IQGAP2 – Uncharacterized protein, Gallus gallus [E1C2F9]

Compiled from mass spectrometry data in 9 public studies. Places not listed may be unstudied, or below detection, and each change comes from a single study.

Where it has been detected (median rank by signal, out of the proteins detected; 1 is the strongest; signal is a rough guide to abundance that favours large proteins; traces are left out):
* DT40 cells; no. 450 of 5100 (2 studies, 440 to 460)
* chondrogenic micromass culture; no. 690 of 5900 (1 study)
* liver; no. 890 of 3300 (2 studies, 810 to 970)
* bursa of Fabricius (Gallus gallus with Reticuloendotheliosis virus); no. 1500 of 5600 (1 study)
* midbrain; no. 3300 of 5800 (1 study)
* brain; no. 3900 of 6300 (1 study)

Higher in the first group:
* chondrogenic micromass cultures from chicken embryonic limb bud chondroprogenitor cells | day 15 vs day 1 of chondrogenic culture | 3.5x (n=3)
* chondrogenic micromass cultures from chicken embryonic limb bud chondroprogenitor cells | day 6 vs day 1 of chondrogenic culture | 2x (n=3)

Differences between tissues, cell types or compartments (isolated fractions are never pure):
* Gallus gallus embryo cells | migrasomes (collagen) vs cell body | 1.3x higher (n=3)